TG 18:3_18:2_18:3

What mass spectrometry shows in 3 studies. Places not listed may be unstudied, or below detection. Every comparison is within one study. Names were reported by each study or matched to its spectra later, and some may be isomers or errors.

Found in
  skeletal muscle (Danio rerio) [1 study]
  superior frontal grey matter (Homo sapiens) [1 study]
  superior frontal white matter (Homo sapiens) [1 study]
  superior parietal grey matter (Homo sapiens) [1 study]
  superior parietal white matter (Homo sapiens) [1 study]
  liver (Mus musculus) [1 study]